== SAUSA300_1067 (Antibacterial protein), Staphylococcus aureus ==

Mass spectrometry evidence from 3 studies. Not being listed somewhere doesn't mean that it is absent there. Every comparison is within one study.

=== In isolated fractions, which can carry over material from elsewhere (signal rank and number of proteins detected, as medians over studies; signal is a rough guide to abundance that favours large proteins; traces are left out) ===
cultured cells, culture medium [rank 40 of 950 (2 studies, 27 to 53)]

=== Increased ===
cells of Staphylococcus aureus USA300 LAC grown in TSB | 6 h vs 3 h of growth | 13x (n=4)
cells of Staphylococcus aureus USA300 LAC grown in TSB | 16 h vs 3 h of growth | 16x (n=4)
secreted proteins from Staphylococcus aureus USA300 LAC cultures grown in TSB | 6 h vs 3 h of growth | 3.5x (n=4)
secreted proteins from Staphylococcus aureus USA300 LAC cultures grown in TSB | 16 h vs 3 h of growth | 2.6x (n=4)
Staphylococcus aureus JE2 (MRSA) cultures grown on agar | growth in milk vs growth on bovine serum | 41x (n=5)

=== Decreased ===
Staphylococcus aureus JE2 (MRSA) cultures grown on agar | growth on bovine serum vs growth on BHI | 140x (n=5)
Staphylococcus aureus JE2 (MRSA) cultures grown on agar | growth in milk vs growth on BHI | 2.8x (n=5)